## Fjoh_0928 – TonB-dependent receptor, plug, Flavobacterium johnsoniae

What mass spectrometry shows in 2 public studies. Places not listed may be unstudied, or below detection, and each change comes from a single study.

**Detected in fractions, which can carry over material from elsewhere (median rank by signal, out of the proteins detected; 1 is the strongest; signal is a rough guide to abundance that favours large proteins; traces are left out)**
- cultured cells, outer membrane  rank 14 of 1800 (1 study)
- cultured cells, membranes  rank 60 of 1800 (1 study)
- cultured cells, soluble fraction  rank 370 of 2400 (1 study)
- cultured cells, culture medium  rank 300 of 1200 (1 study)